## gentisate 1,2-dioxygenase (gdoA) in Haloferax volcanii

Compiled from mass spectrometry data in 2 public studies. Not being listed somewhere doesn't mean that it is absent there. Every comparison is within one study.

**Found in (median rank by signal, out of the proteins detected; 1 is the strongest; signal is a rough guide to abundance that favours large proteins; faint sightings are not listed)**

• cultured cells [no. 1200 of 2200 (1 study)]

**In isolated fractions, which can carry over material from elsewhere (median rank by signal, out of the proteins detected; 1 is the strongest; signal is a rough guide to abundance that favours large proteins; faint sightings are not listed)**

• cultured cells, soluble fraction [no. 550 of 2200 (1 study)]
• cultured cells, membranes [no. 640 of 2200 (1 study)]